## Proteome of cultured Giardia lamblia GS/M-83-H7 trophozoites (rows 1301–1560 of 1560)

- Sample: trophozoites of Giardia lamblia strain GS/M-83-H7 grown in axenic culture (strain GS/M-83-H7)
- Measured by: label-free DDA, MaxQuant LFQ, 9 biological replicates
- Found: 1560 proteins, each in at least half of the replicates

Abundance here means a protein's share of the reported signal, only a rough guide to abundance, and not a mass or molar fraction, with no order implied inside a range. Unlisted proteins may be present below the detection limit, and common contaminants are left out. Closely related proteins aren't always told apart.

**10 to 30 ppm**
Id	Protein name
GL50803_102101	
GL50803_103878	
GL50803_134442	
GL50803_137712	
GL50803_13825	
GL50803_14135	
GL50803_14364	
GL50803_14581	
GL50803_14730	
GL50803_14821	
GL50803_14983	
GL50803_16498	
GL50803_16653	
GL50803_16678	
GL50803_16894	
GL50803_16914	
GL50803_16998	
GL50803_17478	
GL50803_17571	
GL50803_1995	
GL50803_3098	
GL50803_5800	
GL50803_6812	
GL50803_7203	
GL50803_7520	
GL50803_7747	
GL50803_8423	
GL50803_8608	
GL50803_90434	
GL50803_9348	
GL50803_96363	
GL50803_9780	
GSB_10013	Uncharacterized protein
GSB_10055	RNA polymerase I, and III, AC40 subunit
GSB_10073	Alpha-12 giardin
GSB_101138	Dynein heavy chain
GSB_10181	Uncharacterized protein
GSB_10232	Uncharacterized protein
GSB_103783	Ankyrin repeat protein
GSB_10568	Uncharacterized protein
GSB_111950	Dynein heavy chain
GSB_112893	Uncharacterized protein
GSB_114199	Uncharacterized protein
GSB_11436	ThiF/MoeB family protein
GSB_13075	Replication factor A C-terminal domain-containing protein
GSB_13288	Uncharacterized protein
GSB_13323	Uncharacterized protein
GSB_13452	Putative P-loop motif, AAA domain protein
GSB_13575	Dynein light chain
GSB_13981	Serine/threonine-protein kinase NEK
GSB_14086	Uncharacterized protein
GSB_14104	DUF676 domain-containing protein
GSB_14223	non-specific serine/threonine protein kinase
GSB_14507	Uncharacterized protein
GSB_14519	cysteine desulfurase
GSB_14628	Phosphatidylinositol-4-phosphate 5-kinase
GSB_14651	Glucosamine 6-phosphate N-acetyltransferase
GSB_14704	Importin N-terminal domain-containing protein
GSB_14713	Flagellar transport protein 57
GSB_14856	SRP54-type protein, GTPase domain protein
GSB_150026	Putative membrane spanning protein
GSB_150106	Variant-specific surface protein
GSB_150222	Phosphorylase B kinase gamma catalytic chain
GSB_150259	Uncharacterized protein
GSB_150405	AAA family ATPase protein
GSB_150416	Kinesin-like protein
GSB_150417	EGF-like domain-containing protein
GSB_150418	RING-type domain-containing protein
GSB_15042	Cleavage stimulation factor 50 kDa subunit
GSB_150499	Asteroid domain-containing protein
GSB_150596	Uncharacterized protein
GSB_150703	CDC19
GSB_150724	Phosphatidylinositol 3-kinase vps34
GSB_150744	Uncharacterized protein
GSB_150794	Uncharacterized protein
GSB_150853	Exocyst complex component Sec8
GSB_15089	Nucleotide exchange factor Fes1 domain-containing protein
GSB_150913	Tubulin binding cofactor C
GSB_150943	Uncharacterized protein
GSB_150947	Uncharacterized protein
GSB_150994	Rubicon Homology domain-containing protein
GSB_151056	Uncharacterized protein
GSB_151074	EGF-like domain-containing protein
GSB_151117	Dynein heavy chain, cytoplasmic
GSB_151170	Uncharacterized protein
GSB_151271	Uncharacterized protein
GSB_151272	LEK1
GSB_151309	Putative amino acid ABC transporter ATP-binding protein
GSB_151415	phosphatidate cytidylyltransferase
GSB_151529	Uncharacterized protein
GSB_15156	signal-recognition-particle GTPase
GSB_151635	Uncharacterized protein
GSB_151708	Uncharacterized protein
GSB_151825	Putative WD40 domain protein
GSB_151865	Variant-specific surface protein
GSB_152067	Variant-specific surface protein
GSB_152125	Uncharacterized protein
GSB_152226	PCI domain-containing protein
GSB_152227	TRAF3-interacting protein 1 N-terminal domain-containing protein
GSB_152834	Coatomer gamma subunit
GSB_153027	60 kDa chaperonin groel
GSB_153043	Isoamyl acetate-hydrolyzing esterase
GSB_153155	Chromosome segregation ATPase
GSB_153349	Phosphodiesterase
GSB_153360	Uncharacterized protein
GSB_153401	Uncharacterized protein
GSB_153412	Uncharacterized protein
GSB_153578	Uncharacterized protein
GSB_153580	Signal recognition particle receptor subunit beta
GSB_153724	Pescadillo homolog
GSB_153743	Uncharacterized protein
GSB_154115	GYF domain-containing protein
GSB_154192	non-specific serine/threonine protein kinase
GSB_154201	High cysteine membrane protein
GSB_155004	Variant-specific surface protein
GSB_15603	Uncharacterized protein
GSB_15823	1,4-alpha-glucan branching enzyme
GSB_16034	Protein kinase domain protein
GSB_16067	Uncharacterized protein
GSB_16068	Uncharacterized protein
GSB_16234	Meiosis-specific nuclear structural protein 1
GSB_16328	tRNA pseudouridine synthase
GSB_16543	Chromosome segregation protein SMC
GSB_1657	Translation initiation factor
GSB_16659	26S proteasome regulatory complex component
GSB_16660	Putative TPR repeat family protein
GSB_16839	Ankyrin repeat protein
GSB_16915	Ankyrin repeat protein
GSB_16916	Uncharacterized protein
GSB_16929	Putative PCI domain containing protein
GSB_17132	ABC-type multidrug/protein/lipid transport system, ATPase component
GSB_17149	Guanine nucleotide-binding protein-like 1
GSB_17264	Kinesin-like protein
GSB_17304	Alpha-adaptin
GSB_17567	Putative leucine-rich repeat protein
GSB_17571	Trichohyalin
GSB_17586	Ankyrin repeat protein
GSB_3032	tryptophan--tRNA ligase
GSB_3042	Putative hybrid cluster protein
GSB_3158	Uncharacterized protein
GSB_32697	Methyltransferase
GSB_33685	Catenin family protein
GSB_3414	5'-AMP-activated protein kinase, gamma-1 subunit
GSB_3920	Uncharacterized protein
GSB_42000	Putative WD-repeat family protein
GSB_5768	Transcription factor, CAP family protein
GSB_5784	Uncharacterized protein
GSB_5890	Uncharacterized protein
GSB_5927	t-SNARE coiled-coil homology domain-containing protein
GSB_6177	60S ribosome subunit biogenesis protein NIP7 homolog
GSB_6377	Chromosome segregation protein SMC
GSB_7306	Putative synaptobrevin family protein
GSB_7807	Putative WD-repeat family protein
GSB_7953	ATPase ASNA1 homolog
GSB_8049	Uncharacterized protein
GSB_8140	Putative zinc-finger domain protein
GSB_8163	inorganic diphosphatase
GSB_8423	Calmodulin-binding protein
GSB_8460	Uncharacterized protein
GSB_86444	Serine/threonine-protein kinase
GSB_86683	ATP-dependent 26S proteasome regulatory subunit
GSB_8741	Dipeptidyl peptidase 1
GSB_87577	FAD/NAD(P)-binding domain-containing protein
GSB_8842	Zinc-finger protein zpr1
GSB_9038	nicotinate phosphoribosyltransferase
GSB_91643	Proteasome complex protein 26
GSB_92031	RNA-binding protein (RRM domain)
GSB_92741	Protein kinase
GSB_94322	AAA family ATPase
GSB_94762	Uncharacterized protein
GSB_9593	Beta'-coat protein
GSB_96994	Putative snare domain protein
GSB_9751	Molecular chaperones (DnaJ family)

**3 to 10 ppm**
Gene or accession	Description
GL50803_115239	
GL50803_12867	
GL50803_137695	
GL50803_14174	
GL50803_2082	
GL50803_23235	
GL50803_3021	
GL50803_31530	
GL50803_32399	
GL50803_5186	
GL50803_5272	
GL50803_94440	
GSB_100906	Dynein heavy chain
GSB_10254	Dynein axonemal intermediate chain 4
GSB_10422	Uncharacterized protein
GSB_11321	Chromosome segregation protein SMC
GSB_13215	Ankyrin repeat protein
GSB_13528	Putative Sec1 family protein
GSB_13897	Putative MCT-1 protein, N-terminal domain
GSB_14133	Ankyrin repeat protein
GSB_14277	N-acetyltransferase, GNAT family protein
GSB_14413	DNA-directed RNA polymerases I, II, and III subunit RPABC5
GSB_14868	Leucine-rich repeat protein
GSB_14877	Uncharacterized protein
GSB_14934	Serine/threonine-protein kinase NEK
GSB_150008	Uncharacterized protein
GSB_150426	DOP1 N-terminal domain-containing protein
GSB_150621	Uncharacterized protein
GSB_150694	Uncharacterized protein
GSB_150902	Phosphoglucomutase / Phosphomannomutase
GSB_150979	Uncharacterized protein
GSB_151043	Uncharacterized protein
GSB_151060	Uncharacterized protein
GSB_151423	E3 ubiquitin protein ligase
GSB_151458	Tubulin folding cofactor D
GSB_151704	Uncharacterized protein
GSB_15196	Iron-sulfur cluster assembly protein
GSB_152245	Uncharacterized protein
GSB_152293	Uncharacterized protein
GSB_152350	Type II inositol-1,4,5-trisphosphate 5-phosphatase
GSB_152779	Inner nuclear membrane, Man1-Src1p-C-terminal domain protein
GSB_152962	Ubiquitin carboxyl-terminal hydrolase
GSB_153025	Uncharacterized protein
GSB_153153	Uncharacterized protein
GSB_153185	Putative WD-repeat family protein
GSB_153284	Uncharacterized protein
GSB_15334	Uncharacterized protein
GSB_153465	Uncharacterized protein
GSB_153700	Ankyrin repeat protein
GSB_153726	Nuclear pore complex protein Nup98
GSB_153728	Uncharacterized protein
GSB_153826	Uncharacterized protein
GSB_154114	Uncharacterized protein
GSB_154125	ATP-dependent (S)-NAD(P)H-hydrate dehydratase
GSB_154202	Leucine-rich repeat protein
GSB_154296	Cysteine protease, papain family
GSB_16887	ATP-dependent RNA helicase
GSB_16975	DNA topoisomerase 2
GSB_17083	Uncharacterized protein
GSB_17109	Putative RING-finger domain protein
GSB_17283	Uncharacterized protein
GSB_17294	Putative Mo25-like protein
GSB_17403	Chromosome segregation ATPase
GSB_21411	Lipid transporter, ABCA subfamily protein
GSB_21603	Ankyrin repeat protein
GSB_23447	Uncharacterized protein
GSB_23492	Ankyrin repeat protein
GSB_27520	non-specific serine/threonine protein kinase
GSB_28526	Uncharacterized protein
GSB_31998	Uncharacterized protein
GSB_32730	HECT domain-containing protein
GSB_3985	16S rRNA m(5)C 967 methyltransferase
GSB_4044	RING-type E3 ubiquitin transferase
GSB_4204	Phosphohydrolase (MutT/nudix family protein)
GSB_5374	Tubulin folding cofactor B
GSB_6725	Uncharacterized protein
GSB_8152	non-specific serine/threonine protein kinase
GSB_8388	Ankyrin repeat protein
GSB_8850	Ankyrin repeat protein
GSB_9134	CFAP65-like ninth Ig-like domain-containing protein
GSB_93002	Uncharacterized protein
GSB_95064	Queuine tRNA-ribosyltransferase catalytic subunit 1
GSB_96399	TOG domain-containing protein

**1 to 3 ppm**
Gene or accession	Description
GL50803_13747	
GSB_151150	Uncharacterized protein
GSB_151154	Uncharacterized protein
GSB_9289	non-specific serine/threonine protein kinase